**Chlorocebus sabaeus RTF2 Replication termination factor 2**

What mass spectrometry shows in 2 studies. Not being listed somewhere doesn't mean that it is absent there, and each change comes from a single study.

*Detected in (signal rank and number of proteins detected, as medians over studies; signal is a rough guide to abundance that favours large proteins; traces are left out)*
- Vero E6 cells (Chlorocebus sabaeus with Severe acute respiratory syndrome coronavirus 2)	no. 2000 of 6100 (1 study)
- COS-7 cells	no. 3200 of 7900 (1 study)

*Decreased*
- SARS-CoV-2 infection (24 h) vs mock [Vero E6 African green monkey kidney cells]: 1.9× (n=3)